# HDGFL3 (HDGF like 3), Chlorocebus sabaeus [A0A0D9RXJ7]

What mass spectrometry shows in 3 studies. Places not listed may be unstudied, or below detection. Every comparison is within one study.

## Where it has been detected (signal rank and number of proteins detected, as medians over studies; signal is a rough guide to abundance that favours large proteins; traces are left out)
Vero E6 cells (Chlorocebus sabaeus with Severe acute respiratory syndrome coronavirus 2) — rank 3500 of 5300 (2 studies, 3000 to 4000)
Vero E6 cells — rank 3900 of 6100 (1 study)
COS-7 cells — rank 5000 of 7900 (1 study)